## N-Acetylspermidine

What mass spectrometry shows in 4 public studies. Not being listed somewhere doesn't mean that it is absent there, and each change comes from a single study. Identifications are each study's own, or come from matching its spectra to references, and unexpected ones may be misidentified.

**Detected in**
• feces (Homo sapiens)	1 study
• MIA PaCa-2 cells (Homo sapiens)	1 study
• vitreous humor (Homo sapiens)	1 study
• A-498 cells (Homo sapiens)	1 study
• UMRC-2 cells (Homo sapiens)	1 study
• UMRC-6 cells (Homo sapiens)	1 study